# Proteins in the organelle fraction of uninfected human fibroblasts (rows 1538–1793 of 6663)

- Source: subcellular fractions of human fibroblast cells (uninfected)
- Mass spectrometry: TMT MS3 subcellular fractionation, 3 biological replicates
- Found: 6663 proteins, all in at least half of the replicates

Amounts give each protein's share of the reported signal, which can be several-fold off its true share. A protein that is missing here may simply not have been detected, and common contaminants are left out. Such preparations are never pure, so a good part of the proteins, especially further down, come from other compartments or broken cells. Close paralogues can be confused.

- TRRAP, Transformation/transcription domain-associated protein [Q9Y4A5]	0.016%, known location: nucleus
- TMED4, Transmembrane emp24 domain-containing protein 4 [Q7Z7H5]	0.016%, known location: endoplasmic reticulum
- SLC25A22, Mitochondrial glutamate carrier 1 [Q9H936]	0.016%, known location: mitochondrion
- SVIL, Supervillin [O95425]	0.016%, known location: cell membrane and cytoplasm
- DNM1, Dynamin-1 [Q05193]	0.016%, known location: cell membrane and membrane
- ARPC5L, Actin-related protein 2/3 complex subunit 5-like protein [Q9BPX5]	0.016%, known location: cytoplasm and cytoskeleton
- LRRC40, Leucine-rich repeat-containing protein 40 [Q9H9A6]	0.016%
- DHRS7, Dehydrogenase/reductase SDR family member 7 [Q9Y394]	0.016%, known location: endoplasmic reticulum
- POSTN, Periostin [Q15063]	0.016%, known location: Golgi and secreted
- APLP2, Amyloid beta precursor like protein 2 [Q06481]	0.016%, known location: cell membrane and nucleus
- MFN1, Mitofusin-1 [Q8IWA4]	0.016%, known location: mitochondrion and cytoplasm
- PRKCD, Protein kinase C delta type [Q05655]	0.016%, known location: cytoplasm and perinuclear region
- MASP1, Mannan-binding lectin serine protease 1 [P48740]	0.016%, known location: secreted
- FMNL2, Formin-like protein 2 [Q96PY5]	0.016%, known location: cytoplasm
- ATP6V1E1, V-type proton ATPase subunit E 1 [P36543]	0.016%, known location: apical cell membrane and cytoplasmic vesicle
- DAB2IP, Disabled homolog 2-interacting protein [Q5VWQ8]	0.016%, known location: cytoplasm and cell membrane
- EIF1AX, Eukaryotic translation initiation factor 1A, X-chromosomal [P47813]	0.016%, known location: cytoplasm
- PRC1, Protein regulator of cytokinesis 1 [O43663]	0.016%, known location: nucleus and cytoplasm
- COG7, Conserved oligomeric Golgi complex subunit 7 [P83436]	0.016%, known location: Golgi
- CYC1, Cytochrome c1, heme protein, mitochondrial [P08574]	0.016%, known location: mitochondrion
- PPP1R18, Phostensin [Q6NYC8]	0.016%, known location: cytoplasm and cytoskeleton
- TXLNG, Gamma-taxilin [Q9NUQ3]	0.016%, known location: nucleus and cytoplasm
- ZNF638, Zinc finger protein 638 [Q14966]	0.016%, known location: nucleus
- KNTC1, Kinetochore-associated protein 1 [P50748]	0.016%, known location: cytoplasm and nucleus
- PAG1, Phosphoprotein associated with glycosphingolipid-enriched microdomains 1 [Q9NWQ8]	0.016%, known location: cell membrane
- MIB1, E3 ubiquitin-protein ligase MIB1 [Q86YT6]	0.016%, known location: cytoplasm and cytoskeleton
- CD248, Endosialin [Q9HCU0]	0.016%, known location: membrane
- CAPZA1, F-actin-capping protein subunit alpha-1 [P52907]	0.016%, known location: cytoplasm and cytoskeleton
- RDH11, Retinol dehydrogenase 11 [Q8TC12]	0.016%, known location: endoplasmic reticulum
- ATAD1, Outer mitochondrial transmembrane helix translocase [Q8NBU5]	0.016%, known location: mitochondrion and peroxisome
- PIN4, Peptidyl-prolyl cis-trans isomerase NIMA-interacting 4 [Q9Y237]	0.016%, known location: nucleus and nucleolus
- PTBP3, Polypyrimidine tract-binding protein 3 [O95758]	0.016%
- UBTF, Nucleolar transcription factor 1 [P17480]	0.016%, known location: nucleus and nucleolus
- VPS51, Vacuolar protein sorting-associated protein 51 homolog [Q9UID3]	0.016%, known location: Golgi and recycling endosome
- PPT1, Palmitoyl-protein thioesterase 1 [P50897]	0.016%, known location: lysosome and secreted
- TP53BP1, TP53-binding protein 1 [Q12888]	0.016%, known location: nucleus and chromosome
- PON2, Serum paraoxonase/arylesterase 2 [Q15165]	0.016%, known location: membrane
- LAMTOR2, Ragulator complex protein LAMTOR2 [Q9Y2Q5]	0.016%, known location: late endosome membrane and lysosome
- ITGB3, Integrin beta-3 [P05106]	0.016%, known location: cell membrane and cell projection
- COL2A1, Collagen alpha-1(II) chain [P02458]	0.016%, known location: secreted and extracellular space
- NAV3, Neuron navigator 3 [Q8IVL0]	0.016%, known location: nucleus
- TMED5, Transmembrane emp24 domain-containing protein 5 [Q9Y3A6]	0.016%, known location: endoplasmic reticulum and Golgi
- ETHE1, Persulfide dioxygenase ETHE1, mitochondrial [O95571]	0.016%, known location: cytoplasm and nucleus
- CD81, CD81 antigen [P60033]	0.016%, known location: cell membrane and basolateral cell membrane
- DDX19B, ATP-dependent RNA helicase DDX19B [Q9UMR2]	0.016%, known location: cytoplasm and nucleus
- MCTS1, Malignant T-cell-amplified sequence 1 [Q9ULC4]	0.016%, known location: cytoplasm
- COG3, Conserved oligomeric Golgi complex subunit 3 [Q96JB2]	0.016%, known location: Golgi
- HM13, Signal peptide peptidase [Q8TCT9]	0.016%, known location: endoplasmic reticulum and membrane
- PSMA5, Proteasome subunit alpha type-5 [P28066]	0.016%, known location: cytoplasm and nucleus
- HABP4, Intracellular hyaluronan-binding protein 4 [Q5JVS0]	0.016%, known location: nucleus and cytoplasm
- DNAJC7, DnaJ homolog subfamily C member 7 [Q99615]	0.016%, known location: cytoplasm and nucleus
- PXK, PX domain-containing protein kinase-like protein [Q7Z7A4]	0.016%, known location: cytoplasm and cell membrane
- TIAL1, Nucleolysin TIAR [Q01085]	0.016%, known location: nucleus and cytoplasm
- FMR1, Fragile X messenger ribonucleoprotein 1 [Q06787]	0.016%, known location: cytoplasm and cytoplasmic ribonucleoprotein granule
- SON, Protein SON [P18583]	0.016%, known location: nucleus
- RAB10, Ras-related protein Rab-10 [P61026]	0.016%, known location: cytoplasmic vesicle membrane and Golgi
- SRP9, Signal recognition particle 9 kDa protein [P49458]	0.016%, known location: cytoplasm
- GNAQ, Guanine nucleotide-binding protein G(q) subunit alpha [P50148]	0.016%, known location: cell membrane and Golgi
- VPS4B, Vacuolar protein sorting-associated protein 4B [O75351]	0.016%, known location: late endosome membrane
- WASH2P, WAS protein family homolog 2 [Q6VEQ5]	0.016%, known location: early endosome membrane and recycling endosome membrane
- RHOB, Rho-related GTP-binding protein RhoB [P62745]	0.016%, known location: late endosome membrane and cell membrane
- STK3, Serine/threonine-protein kinase 3 [Q13188]	0.016%, known location: cytoplasm and nucleus
- IDE, Insulin-degrading enzyme [P14735]	0.016%, known location: cytoplasm and cytosol
- AHSA1, Activator of 90 kDa heat shock protein ATPase homolog 1 [O95433]	0.016%, known location: cytoplasm and cytosol
- DDX23, Probable ATP-dependent RNA helicase DDX23 [Q9BUQ8]	0.016%, known location: nucleus and chromosome
- FDFT1, Squalene synthase [P37268]	0.016%, known location: endoplasmic reticulum
- CKAP2L, Cytoskeleton-associated protein 2-like [Q8IYA6]	0.016%, known location: cytoplasm and cytoskeleton
- DDX39B, Spliceosome RNA helicase DDX39B [Q13838]	0.016%, known location: nucleus and cytoplasm
- PRKAA1, 5'-AMP-activated protein kinase catalytic subunit alpha-1 [Q13131]	0.016%, known location: cytoplasm and nucleus
- PTPN9, Tyrosine-protein phosphatase non-receptor type 9 [P43378]	0.016%, known location: cytoplasm
- SIPA1L3, Signal-induced proliferation-associated 1-like protein 3 [O60292]	0.016%, known location: apical cell membrane
- KIRREL1, Kin of IRRE-like protein 1 [Q96J84]	0.016%, known location: cell membrane
- DDX18, ATP-dependent RNA helicase DDX18 [Q9NVP1]	0.016%, known location: nucleus and nucleolus
- MSH6, DNA mismatch repair protein Msh6 [P52701]	0.016%, known location: nucleus and chromosome
- MOSPD2, Motile sperm domain-containing protein 2 [Q8NHP6]	0.016%, known location: endoplasmic reticulum
- SNX12, Sorting nexin-12 [Q9UMY4]	0.016%, known location: membrane
- HLA-B, HLA class I histocompatibility antigen, B alpha chain [P01889]	0.016%, known location: cell membrane and endoplasmic reticulum
- GSK3B, Glycogen synthase kinase-3 beta [P49841]	0.016%, known location: cytoplasm and nucleus
- PSMD14, 26S proteasome non-ATPase regulatory subunit 14 [O00487]	0.016%
- PLXND1, Plexin-D1 [Q9Y4D7]	0.016%, known location: cell membrane and cell projection
- TECR, Very-long-chain enoyl-CoA reductase [Q9NZ01]	0.016%, known location: endoplasmic reticulum
- SLC44A2, Choline transporter-like protein 2 [Q8IWA5]	0.016%, known location: cell membrane and mitochondrion
- TIMM50, Mitochondrial import inner membrane translocase subunit TIM50 [Q3ZCQ8]	0.016%, known location: mitochondrion and nucleus
- C1GALT1, Glycoprotein-N-acetylgalactosamine 3-beta-galactosyltransferase 1 [Q9NS00]	0.016%, known location: membrane
- H1-5, Histone H1.5 [P16401]	0.016%, known location: nucleus and chromosome
- ALDH9A1, 4-trimethylaminobutyraldehyde dehydrogenase [P49189]	0.016%, known location: cytoplasm and cytosol
- ANK1, Ankyrin-1 [P16157]	0.016%, known location: cytoplasm and cytoskeleton
- DUSP12, Dual specificity protein phosphatase 12 [Q9UNI6]	0.016%, known location: nucleus and cytoplasm
- ACBD5, Acyl-CoA-binding domain-containing protein 5 [Q5T8D3]	0.016%, known location: peroxisome
- ATP6V0A2, V-type proton ATPase 116 kDa subunit a 2 [Q9Y487]	0.016%, known location: cell membrane and endosome membrane
- PTGES2, Prostaglandin E synthase 2 [Q9H7Z7]	0.016%, known location: Golgi and cytoplasm
- EIF2D, Eukaryotic translation initiation factor 2D [P41214]	0.016%, known location: cytoplasm
- PRCP, Lysosomal Pro-X carboxypeptidase [P42785]	0.016%, known location: lysosome
- IGFBP7, Insulin-like growth factor-binding protein 7 [Q16270]	0.016%, known location: secreted
- SMG8, Nonsense-mediated mRNA decay factor SMG8 [Q8ND04]	0.016%
- SF3A1, Splicing factor 3A subunit 1 [Q15459]	0.016%, known location: nucleus
- GIT2, ARF GTPase-activating protein GIT2 [Q14161]	0.016%
- ACOT2, Acyl-coenzyme A thioesterase 2, mitochondrial [P49753]	0.016%, known location: mitochondrion
- PEAK1, Inactive tyrosine-protein kinase PEAK1 [Q9H792]	0.016%, known location: cytoplasm and cytoskeleton
- ATP11B, Phospholipid-transporting ATPase IF [Q9Y2G3]	0.016%, known location: recycling endosome membrane and early endosome
- NUF2, Kinetochore protein Nuf2 [Q9BZD4]	0.016%, known location: nucleus and chromosome
- MAP4K4, Mitogen-activated protein kinase kinase kinase kinase 4 [O95819]	0.016%, known location: cytoplasm
- AHCTF1, Protein ELYS [Q8WYP5]	0.016%, known location: cytoplasm and nucleus
- VAC14, Protein VAC14 homolog [Q08AM6]	0.015%, known location: endosome membrane and microsome membrane
- YWHAG, 14-3-3 protein gamma [P61981]	0.015%, known location: cytoplasm and cytosol
- OSBPL5, Oxysterol-binding protein-related protein 5 [Q9H0X9]	0.015%, known location: endoplasmic reticulum
- TMEM165, Putative divalent cation/proton antiporter TMEM165 [Q9HC07]	0.015%, known location: Golgi
- TUBG2, Tubulin gamma-2 chain [Q9NRH3]	0.015%, known location: cytoplasm and cytoskeleton
- ACAD11, Acyl-CoA dehydrogenase family member 11 [Q709F0]	0.015%, known location: peroxisome and mitochondrion
- MARK2, Serine/threonine-protein kinase MARK2 [Q7KZI7]	0.015%, known location: cell membrane and cytoplasm
- MIPEP, Mitochondrial intermediate peptidase [Q99797]	0.015%, known location: mitochondrion
- CNST, Consortin [Q6PJW8]	0.015%, known location: cell membrane and Golgi
- UBE2N, Ubiquitin-conjugating enzyme E2 N [P61088]	0.015%, known location: nucleus and cytoplasm
- TNS2, Tensin-2 [Q63HR2]	0.015%, known location: cell junction and focal adhesion
- SART1, U4/U6.U5 tri-snRNP-associated protein 1 [O43290]	0.015%, known location: nucleus
- ADAM10, Disintegrin and metalloproteinase domain-containing protein 10 [O14672]	0.015%, known location: cell membrane and Golgi
- GALNT4, Polypeptide N-acetylgalactosaminyltransferase 4 [Q8N4A0]	0.015%, known location: Golgi
- TOMM22, Mitochondrial import receptor subunit TOM22 homolog [Q9NS69]	0.015%, known location: mitochondrion
- CHID1, Chitinase domain-containing protein 1 [Q9BWS9]	0.015%, known location: secreted and lysosome
- NFS1, Cysteine desulfurase [Q9Y697]	0.015%, known location: mitochondrion and cytoplasm
- SLMAP, Sarcolemmal membrane-associated protein [Q14BN4]	0.015%, known location: cell membrane and sarcolemma
- DERA, Deoxyribose-phosphate aldolase [Q9Y315]	0.015%, known location: cytoplasm and cytoplasmic granule
- HMGCL, Hydroxymethylglutaryl-CoA lyase, mitochondrial [P35914]	0.015%, known location: mitochondrion and peroxisome
- FBLN1, Fibulin-1 [P23142]	0.015%, known location: secreted and extracellular space
- SLC38A2, Sodium-coupled neutral amino acid symporter 2 [Q96QD8]	0.015%, known location: cell membrane
- TTK, Dual specificity protein kinase TTK [P33981]	0.015%
- SGSH, N-sulphoglucosamine sulphohydrolase [P51688]	0.015%, known location: lysosome
- TOR1AIP1, Torsin-1A-interacting protein 1 [Q5JTV8]	0.015%, known location: nucleus
- RIPOR1, Rho family-interacting cell polarization regulator 1 [Q6ZS17]	0.015%, known location: cytoplasm and Golgi
- HCFC1, Host cell factor 1 [P51610]	0.015%, known location: cytoplasm and nucleus
- ACAP2, Arf-GAP with coiled-coil, ANK repeat and PH domain-containing protein 2 [Q15057]	0.015%, known location: cell membrane and endosome membrane
- ARF6, ADP-ribosylation factor 6 [P62330]	0.015%, known location: cytoplasm and cytosol
- SLC27A4, Long-chain fatty acid transport protein 4 [Q6P1M0]	0.015%, known location: endoplasmic reticulum
- MGME1, Mitochondrial genome maintenance exonuclease 1 [Q9BQP7]	0.015%, known location: mitochondrion
- NOP56, Nucleolar protein 56 [O00567]	0.015%, known location: nucleus and nucleolus
- DHCR24, Delta(24)-sterol reductase [Q15392]	0.015%, known location: endoplasmic reticulum and Golgi
- YWHAB, 14-3-3 protein beta/alpha [P31946]	0.015%, known location: cytoplasm and melanosome
- PDS5A, Sister chromatid cohesion protein PDS5 homolog A [Q29RF7]	0.015%, known location: nucleus
- CEMIP2, Cell surface hyaluronidase CEMIP2 [Q9UHN6]	0.015%, known location: cell membrane
- THY1, Thy-1 membrane glycoprotein [P04216]	0.015%, known location: cell membrane
- TOR1A, Torsin-1A [O14656]	0.015%, known location: endoplasmic reticulum and nucleus
- SMARCC2, SWI/SNF complex subunit SMARCC2 [Q8TAQ2]	0.015%, known location: nucleus
- CRYZ, Quinone oxidoreductase [Q08257]	0.015%, known location: cytoplasm
- PDAP1, 28 kDa heat- and acid-stable phosphoprotein [Q13442]	0.015%
- ETFDH, Electron transfer flavoprotein-ubiquinone oxidoreductase, mitochondrial [Q16134]	0.015%, known location: mitochondrion
- KCNMA1, Calcium-activated potassium channel subunit alpha-1 [Q12791]	0.015%, known location: cell membrane
- SCIN, Scinderin [Q9Y6U3]	0.015%, known location: cytoplasm and cytoskeleton
- TAOK2, Serine/threonine-protein kinase TAO2 [Q9UL54]	0.015%, known location: cytoplasmic vesicle membrane and cytoplasm
- PPA2, Inorganic pyrophosphatase 2, mitochondrial [Q9H2U2]	0.015%, known location: mitochondrion
- SMARCA5, SWI/SNF-related matrix-associated actin-dependent regulator of chromatin subfamily A member 5 [O60264]	0.015%, known location: nucleus and chromosome
- REPS1, RalBP1-associated Eps domain-containing protein 1 [Q96D71]	0.015%, known location: membrane and clathrin-coated pit
- PTGS2, Prostaglandin G/H synthase 2 [P35354]	0.015%, known location: microsome membrane and endoplasmic reticulum
- HTATIP2, Protein HTATIP2 [Q9BUP3]	0.015%, known location: cytoplasm
- SYNJ1, Synaptojanin-1 [O43426]	0.015%, known location: cytoplasm and perinuclear region
- ODF2, Outer dense fiber protein 2 [Q5BJF6]	0.015%, known location: cytoplasm and cytoskeleton
- STX18, Syntaxin-18 [Q9P2W9]	0.015%, known location: endoplasmic reticulum and Golgi
- ACP2, Lysosomal acid phosphatase [P11117]	0.015%, known location: lysosome
- PUF60, Poly(U)-binding-splicing factor PUF60 [Q9UHX1]	0.015%, known location: nucleus
- ACSL1, Long-chain-fatty-acid--CoA ligase 1 [P33121]	0.015%, known location: mitochondrion and peroxisome
- RAB8B, Ras-related protein Rab-8B [Q92930]	0.015%, known location: cell membrane and cytoplasmic vesicle
- CEP152, Centrosomal protein of 152 kDa [O94986]	0.015%, known location: cytoplasm and cytoskeleton
- CSRP1, Cysteine and glycine-rich protein 1 [P21291]	0.015%, known location: nucleus
- TNRC6B, Trinucleotide repeat-containing gene 6B protein [Q9UPQ9]	0.015%, known location: cytoplasm and p-body
- CIP2A, Protein CIP2A [Q8TCG1]	0.015%, known location: cytoplasm and chromosome
- CCDC186, Coiled-coil domain-containing protein 186 [Q7Z3E2]	0.015%
- PFKL, ATP-dependent 6-phosphofructokinase, liver type [P17858]	0.015%, known location: cytoplasm
- PTRH2, Peptidyl-tRNA hydrolase 2, mitochondrial [Q9Y3E5]	0.015%, known location: mitochondrion
- DAG1, Dystroglycan 1 [Q14118]	0.015%, known location: secreted and extracellular space
- MRPL50, Large ribosomal subunit protein mL50 [Q8N5N7]	0.015%, known location: mitochondrion
- ARMCX1, Armadillo repeat-containing X-linked protein 1 [Q9P291]	0.015%, known location: mitochondrion
- SYNE3, Nesprin-3 [Q6ZMZ3]	0.015%, known location: nucleus and rough endoplasmic reticulum
- ABHD10, Palmitoyl-protein thioesterase ABHD10, mitochondrial [Q9NUJ1]	0.015%, known location: mitochondrion
- ENDOD1, Endonuclease domain-containing 1 protein [O94919]	0.015%, known location: secreted
- ZFR, Zinc finger RNA-binding protein [Q96KR1]	0.015%, known location: nucleus and cytoplasm
- MICALL1, MICAL-like protein 1 [Q8N3F8]	0.015%, known location: recycling endosome membrane and late endosome membrane
- SRRT, Serrate RNA effector molecule homolog [Q9BXP5]	0.015%, known location: nucleus and nucleoplasm
- API5, Apoptosis inhibitor 5 [Q9BZZ5]	0.015%, known location: nucleus and cytoplasm
- TBC1D23, TBC1 domain family member 23 [Q9NUY8]	0.015%, known location: Golgi and cytoplasmic vesicle
- LRRC8D, Volume-regulated anion channel subunit LRRC8D [Q7L1W4]	0.015%, known location: cell membrane and endoplasmic reticulum
- FASTKD2, FAST kinase domain-containing protein 2, mitochondrial [Q9NYY8]	0.015%, known location: mitochondrion
- CDK1, Cyclin-dependent kinase 1 [P06493]	0.015%, known location: nucleus and cytoplasm
- HSD17B11, Estradiol 17-beta-dehydrogenase 11 [Q8NBQ5]	0.015%, known location: endoplasmic reticulum and lipid droplet
- TCIRG1, V-type proton ATPase 116 kDa subunit a 3 [Q13488]	0.015%, known location: membrane
- MAPRE1, Microtubule-associated protein RP/EB family member 1 [Q15691]	0.015%, known location: cytoplasm and cytoskeleton
- TSG101, Tumor susceptibility gene 101 protein [Q99816]	0.015%, known location: cytoplasm and early endosome membrane
- SLC25A6, ADP/ATP translocase 3 [P12236]	0.015%, known location: mitochondrion and membrane
- PAK4, Serine/threonine-protein kinase PAK 4 [O96013]	0.015%, known location: cytoplasm
- SLC12A2, Solute carrier family 12 member 2 [P55011]	0.015%, known location: basolateral cell membrane
- CNOT9, CCR4-NOT transcription complex subunit 9 [Q92600]	0.015%, known location: nucleus and cytoplasm
- CAB39, Calcium-binding protein 39 [Q9Y376]	0.015%, known location: cytoplasm
- TRIM4, E3 ubiquitin-protein ligase TRIM4 [Q9C037]	0.015%, known location: cytoplasm
- TAP2, Antigen peptide transporter 2 [Q03519]	0.015%, known location: endoplasmic reticulum
- ARHGAP10, Rho GTPase-activating protein 10 [A1A4S6]	0.015%, known location: cytoplasm and perinuclear region
- KIF1C, Kinesin-like protein KIF1C [O43896]	0.015%, known location: cytoplasm and cytoskeleton
- PRP4K, Serine/threonine-protein kinase PRP4 homolog [Q13523]	0.015%, known location: nucleus and chromosome
- FMN2, Formin-2 [Q9NZ56]	0.015%, known location: cytoplasm and cytoskeleton
- LRRC8A, Volume-regulated anion channel subunit LRRC8A [Q8IWT6]	0.015%, known location: cell membrane and lysosome
- RHOG, Rho-related GTP-binding protein RhoG [P84095]	0.015%, known location: cell membrane
- UMPS, Uridine 5'-monophosphate synthase [P11172]	0.015%
- SKIC8, Superkiller complex protein 8 [Q9GZS3]	0.015%, known location: nucleus and cytoplasm
- PITPNB, Phosphatidylinositol transfer protein beta isoform [P48739]	0.015%, known location: Golgi and endoplasmic reticulum
- ATP6V0A1, V-type proton ATPase 116 kDa subunit a 1 [Q93050]	0.015%, known location: cytoplasmic vesicle and clathrin-coated vesicle membrane
- NAT10, RNA cytidine acetyltransferase [Q9H0A0]	0.015%, known location: nucleus and nucleolus
- HEATR5B, HEAT repeat-containing protein 5B [Q9P2D3]	0.015%, known location: cytoplasm and perinuclear region
- RB1CC1, RB1-inducible coiled-coil protein 1 [Q8TDY2]	0.015%, known location: nucleus and cytoplasm
- ARMCX2, Armadillo repeat-containing X-linked protein 2 [Q7L311]	0.015%, known location: mitochondrion
- ARPC5, Actin-related protein 2/3 complex subunit 5 [O15511]	0.015%, known location: cytoplasm and cytoskeleton
- NIPSNAP1, Protein NipSnap homolog 1 [Q9BPW8]	0.015%, known location: mitochondrion
- RCC2, Protein RCC2 [Q9P258]	0.015%, known location: nucleus and nucleolus
- HSPA2, Heat shock-related 70 kDa protein 2 [P54652]	0.015%, known location: cytoplasm and cytoskeleton
- CLCN7, H(+)/Cl(-) exchange transporter 7 [P51798]	0.015%, known location: lysosome
- DIAPH2, Protein diaphanous homolog 2 [O60879]	0.015%, known location: cytoplasm and cytosol
- UHRF1, E3 ubiquitin-protein ligase UHRF1 [Q96T88]	0.015%, known location: nucleus
- RRP12, RRP12-like protein [Q5JTH9]	0.015%, known location: nucleus and nucleolus
- PIGS, GPI-anchor transamidase component PIGS [Q96S52]	0.015%, known location: endoplasmic reticulum
- NUP155, Nuclear pore complex protein Nup155 [O75694]	0.015%, known location: nucleus and nuclear pore complex
- SMARCA4, SWI/SNF-related matrix-associated actin-dependent regulator of chromatin subfamily A member 4 [P51532]	0.015%, known location: nucleus
- USP24, Ubiquitin carboxyl-terminal hydrolase 24 [Q9UPU5]	0.015%
- HOMER3, Homer protein homolog 3 [Q9NSC5]	0.015%, known location: cytoplasm and postsynaptic density
- PRDX2, Peroxiredoxin-2 [P32119]	0.015%, known location: cytoplasm
- MGAT1, Alpha-1,3-mannosyl-glycoprotein 2-beta-N-acetylglucosaminyltransferase [P26572]	0.015%, known location: Golgi and cytoplasm
- FTSJ3, pre-rRNA 2'-O-ribose RNA methyltransferase FTSJ3 [Q8IY81]	0.014%, known location: nucleus and nucleolus
- NUP54, Nucleoporin p54 [Q7Z3B4]	0.014%, known location: nucleus and nuclear pore complex
- POLR1A, DNA-directed RNA polymerase I subunit RPA1 [O95602]	0.014%, known location: nucleus and nucleolus
- TBC1D5, TBC1 domain family member 5 [Q92609]	0.014%, known location: endosome membrane and cytoplasmic vesicle
- DDX24, ATP-dependent RNA helicase DDX24 [Q9GZR7]	0.014%, known location: cytoplasm and nucleus
- PUM2, Pumilio homolog 2 [Q8TB72]	0.014%, known location: cytoplasm and cytoplasmic granule
- MCM6, DNA replication licensing factor MCM6 [Q14566]	0.014%, known location: nucleus and chromosome
- FHL1, Four and a half LIM domains protein 1 [Q13642]	0.014%, known location: cytoplasm and nucleus
- ARFGAP3, ADP-ribosylation factor GTPase-activating protein 3 [Q9NP61]	0.014%, known location: cytoplasm and Golgi
- RAB3B, Ras-related protein Rab-3B [P20337]	0.014%, known location: cell membrane and Golgi
- DIS3, Exosome complex exonuclease RRP44 [Q9Y2L1]	0.014%, known location: cytoplasm and nucleus
- ATL2, Atlastin-2 [Q8NHH9]	0.014%, known location: endoplasmic reticulum
- C1GALT1C1, C1GALT1-specific chaperone 1 [Q96EU7]	0.014%, known location: membrane
- MCM4, DNA replication licensing factor MCM4 [P33991]	0.014%, known location: nucleus and chromosome
- POGLUT2, Protein O-glucosyltransferase 2 [Q6UW63]	0.014%, known location: endoplasmic reticulum
- SLC1A5, Neutral amino acid transporter B(0) [Q15758]	0.014%, known location: cell membrane and melanosome
- RAB32, Ras-related protein Rab-32 [Q13637]	0.014%, known location: mitochondrion and cytoplasmic vesicle
- TOP3B, DNA topoisomerase 3-beta-1 [O95985]	0.014%
- NDUFS8, NADH dehydrogenase [ubiquinone] iron-sulfur protein 8, mitochondrial [O00217]	0.014%, known location: mitochondrion
- TFB2M, Dimethyladenosine transferase 2, mitochondrial [Q9H5Q4]	0.014%, known location: mitochondrion
- P3H4, Endoplasmic reticulum protein SC65 [Q92791]	0.014%, known location: endoplasmic reticulum
- DNAJC16, DnaJ homolog subfamily C member 16 [Q9Y2G8]	0.014%, known location: endoplasmic reticulum
- SOAT1, Sterol O-acyltransferase 1 [P35610]	0.014%, known location: endoplasmic reticulum
- MSI2, RNA-binding protein Musashi homolog 2 [Q96DH6]	0.014%, known location: cytoplasm
- COX5B, Cytochrome c oxidase subunit 5B, mitochondrial [P10606]	0.014%, known location: mitochondrion
- TGM2, Protein-glutamine gamma-glutamyltransferase 2 [P21980]	0.014%, known location: cytoplasm and cytosol
- FHOD1, FH1/FH2 domain-containing protein 1 [Q9Y613]	0.014%, known location: cytoplasm and cytoskeleton
- NAGA, Alpha-N-acetylgalactosaminidase [P17050]	0.014%, known location: lysosome
- MRPL1, Large ribosomal subunit protein uL1m [Q9BYD6]	0.014%, known location: mitochondrion
- ATL1, Atlastin-1 [Q8WXF7]	0.014%, known location: endoplasmic reticulum and Golgi
- TMEM87B, Transmembrane protein 87B [Q96K49]	0.014%, known location: Golgi
- LARS2, Leucine--tRNA ligase, mitochondrial [Q15031]	0.014%, known location: mitochondrion
- MON2, Protein MON2 homolog [Q7Z3U7]	0.014%, known location: early endosome membrane
- DYNLRB1, Dynein light chain roadblock-type 1 [Q9NP97]	0.014%, known location: cytoplasm and cytoskeleton
- ACADSB, Short/branched chain specific acyl-CoA dehydrogenase, mitochondrial [P45954]	0.014%, known location: mitochondrion